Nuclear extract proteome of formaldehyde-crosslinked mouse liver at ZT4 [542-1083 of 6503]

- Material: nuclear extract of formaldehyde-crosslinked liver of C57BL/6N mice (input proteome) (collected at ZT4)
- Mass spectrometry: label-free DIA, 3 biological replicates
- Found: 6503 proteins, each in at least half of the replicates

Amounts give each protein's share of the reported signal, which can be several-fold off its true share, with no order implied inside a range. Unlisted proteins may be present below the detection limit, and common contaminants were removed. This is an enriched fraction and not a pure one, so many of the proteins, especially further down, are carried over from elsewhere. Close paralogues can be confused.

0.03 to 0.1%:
- Agxt
- Baat
- Chchd3
- Cmbl
- Cyp2c70
- Dhx9
- Ehd3
- Emc7
- Farsa
- Fkbp4
- Gm4952
- Gys2
- Hgd
- Hnrnpa0
- Hsd11b1
- Lasp1
- Lgals9
- Lrpap1
- Ndufb4
- Nono
- Pcbp1
- Pdcd6
- Psmb1
- Rpl37a
- Supt6h
- Tpr
- U2af2
- Vdac1

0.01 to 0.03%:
- Aars1
- Abat
- Abhd11
- Acadsb
- Acin1
- Acot4
- Acox2
- Acp1
- Acp5
- Acsm2
- Acsm3
- Acss2
- Acss3
- Actr3
- Adar
- Agxt2
- Aimp1
- Akr1a1
- Akr1c18
- Akr1c19
- Aldh1a7
- Aldh5a1
- Aldh9a1
- Aldoa
- Amacr
- Amt
- Anp32b
- Ap1b1
- Ap2a2
- Apoe
- Arf2
- Arf3/Arf1
- Arfgap2
- Arglu1
- Arpc2
- Arpc3
- Arpc4
- Arpc5
- Asl
- Aspdh
- Atad3a
- Atic
- Atl3
- Atp4a
- Atp5f1d
- Atp5me
- Atp5mg
- Atp5pb
- Atp6v1a
- B2m
- Bag3
- Bcap31
- Bcas2
- Bckdha
- Bclaf1
- Blvrb
- C3
- Cald1
- Calr
- Camk2d
- Cand1
- Caprin1
- Capza1
- Capzb
- Carhsp1
- Cbr4
- Ccdc124
- Cct3
- Cct4
- Cct5
- Cct6a
- Cct6b
- Cct7
- Cct8
- Cdh2
- Cfl1
- Cgn
- Chchd1
- Chdh
- Cherp
- Chp1
- Cisd2
- Clint1
- Clmn
- Clpx
- Cluh
- Cmas
- Cmpk1
- Cnbp
- Cnpy2
- Cntnap4
- Coasy
- Col6a1
- Comt
- Copa
- Copb1
- Cope
- Copg1
- Copz1
- Coq8a
- Cox4i1
- Cox5a
- Cox7c
- Cpsf6
- Cpt1a
- Crip1
- Crip2
- Crot
- Csnk2a1
- Cth
- Ctnnb1
- Ctsa
- Cttn
- Cyb5b
- Cyp2a4
- Cyp2c23
- Cyp3a11
- Cyp51a1
- Czib
- Dars1
- Dctn2
- Ddah1
- Ddi2
- Ddx17
- Ddx3x
- Ddx46
- Des
- Dglucy
- Dhcr24
- Dhrs1
- Dhtkd1
- Dlat
- Dsg2
- Dstn
- Dtx3l
- Dusp3
- Dynll2
- Eci2
- Ecpas
- Edf1
- Eftud2
- Ehd1
- Eif1
- Eif1ax
- Eif2ak2
- Eif2s3x
- Eif3a
- Eif3b
- Eif3c
- Eif3f
- Eif3g
- Eif3h
- Eif3i
- Eif3j1/Eif3j2
- Eif3k
- Eif4a2
- Eif4b
- Eif4e
- Eif4g1
- Elavl1
- Eloc
- Endog
- Eny2
- Ephx1
- Erh
- Erp44
- Ethe1
- Etnppl
- Ewsr1
- Fads2
- Fam162a
- Fam98b
- Fan1
- Fbp1
- Fdx1
- Fgb
- Flna
- Fn1
- Fubp1
- Fus
- G3bp2
- Galk1
- Ganab
- Gcat
- Gck
- Gclc
- Gclm
- Gldc
- Glrx3
- Glyctk
- Gne
- Golgb1
- Golim4
- Gphn
- Gpt
- Gpt2
- Grn
- Grpel1
- Gspt1
- Gstm2
- Gtf3c5
- H2ax
- Hal
- Hao1
- Hdgf
- Hdgfl2
- Hdhd5
- Hexim2
- Hmga1
- Hmgn2
- Hnrnpc
- Hnrnph2
- Hnrnpll
- Hnrnpr
- Hoga1
- Hp1bp3
- Hsd17b11
- Hsd17b8
- Hsd3b6
- Hsdl2
- Hspb8
- Hspg2
- Htra2
- Iah1
- Idh3b
- Ilf2
- Ilk
- Iqgap2
- Isg15
- Itgb1
- Ivd
- Kars1
- Kpna4
- Kpnb1
- Kyat3
- Ldha
- Letm1
- Lgmn
- Lima1
- Lin7c
- Lpp
- Lrp1
- Lrp2
- Lrpprc
- Lsm8
- Lsp1
- Luc7l2
- Macrod1
- Magix
- Man2b2
- Mbnl1
- Mdh1
- Me1
- Mecr
- Memo1
- Metap1
- Metap2
- Mettl26
- Mettl7a1
- Mix23
- Mmab
- Mmgt1
- Mrpl50
- Mrps34
- Mrps6
- Msra
- Mtarc1
- Mtarc2
- Mtch2
- Mtco2
- Mtpn
- Mup2
- Mycbp
- Myl12a
- Myl12b
- Myl9
- Myo1b
- Nadk2
- Nat8f1
- Nat8f2
- Naxd
- Ndufa12
- Ndufa5
- Ndufa6
- Ndufa7
- Ndufb10
- Ndufb7
- Ndufb9
- Ndufc2
- Ndufs2
- Ndufs3
- Ndufs5
- Ndufv1
- Nherf1
- Nherf2
- Nnt
- Nop56
- Nop58
- Nt5c
- Nup188
- Nup54
- Nup62
- Oat
- Ociad1
- Opa1
- Oplah
- Otub1
- Pabpc4
- Pabpn1
- Pacsin3
- Pcbp2
- Pck1
- Pcyt1a
- Pdap1
- Pdhb
- Pdlim1
- Pdlim5
- Pex14
- Pf4
- Pgd
- Pgls
- Phf5a
- Pin1
- Pkp2
- Plpbp
- Pls3
- Pm20d1
- Pmm2
- Pmpca
- Ppa1
- Ppid
- Ppif
- Ppp1ca
- Prdx2
- Prelp
- Prps1
- Prps2
- Psip1
- Psma1
- Psma5
- Psma6
- Psmb2
- Psmb7
- Psmc1
- Psmc2
- Psmc3
- Psmc4
- Psmc5
- Psmc6
- Psmd11
- Psmd13
- Psmd2
- Psmd4
- Psmd5
- Psmd6
- Ptbp3
- Ptgr3
- Pycr3
- Q5EBG8, Uncharacterized protein C1orf50 homolog
- Qars1
- Rab10
- Rab1b
- Rab9a
- Rars1
- Rbbp6
- Rbbp7
- Rbbp9
- Rbm14
- Rbm25
- Rbm3
- Rbm39
- Rbp1
- Rbpms
- Rdh11
- Recql5
- Rida
- Rmdn2
- Rmdn3
- Rpl18
- Rpl22l1
- Rpl28
- Rpl30
- Rpl32
- Rpl34
- Rpl35
- Rpl35a
- Rpl36
- Rps15
- Rps6kb1
- Rtcb
- S100a13
- S100a8
- Safb
- Samm50
- Sarnp
- Scd1
- Sdf2
- Sdf2l1
- Sec11a
- Sec13
- Sec14l4
- Sec22b
- Sec23a
- Sec24a
- Sec61a1
- Sec61a2
- Sec61b
- Sec63
- Selenbp1
- Septin9
- Serpina1d
- Serpinh1
- Setdb1
- Sf1
- Sf3a1
- Sf3a2
- Sf3a3
- Sf3b2
- Skp1
- Slc25a1
- Slc25a13
- Slc27a2
- Slc9a3
- Slirp
- Sltm
- Smu1
- Snrnp200
- Snrnp70
- Snrpa
- Snrpa1
- Snrpb2
- Snrpd1
- Snrpd3
- Snrpf
- Sntb1
- Snu13
- Snx2
- Snx3
- Sod2
- Sorbs2
- Sp100
- Spr
- Sqor
- Srp54
- Srprb
- Srrm1
- Srrt
- Srsf11
- Srsf2
- Srsf9
- Ssb
- Stard10
- Stoml2
- Stt3a
- Sult1d1
- Sult2a1
- Sult2a8
- Sumo1
- Suox
- Taco1
- Taf15
- Tbc1d10b
- Tbl2
- Tcp1
- Tf
- Tgm2
- Thrsp
- Timm13
- Timm44
- Tln1
- Tmco1
- Tmem205
- Tmem30a
- Tmod3
- Tor1aip1
- Tpm4
- Tpt1
- Trap1
- Triobp
- Trpv4
- Ttpa
- Tuba4a
- Tubb2a
- Tubb3
- Tubb5
- Tubb6
- Txndc5
- Ube2i
- Ube2l3
- Ube2n
- Ube2z
- Ubqln1
- Ubtf
- Ugt1a5
- Ugt1a9
- Ugt2b36
- Ugt3a2
- Uqcr10
- Uqcrb
- Uqcrc2
- Uqcrh
- Urad
- Urod
- Vdac2
- Vps29
- Vps4b
- Wbp11
- Xylb
- Ywhae
- Ywhag
- Ywhaz
- Zc3h13
- Zfp638
- Znf207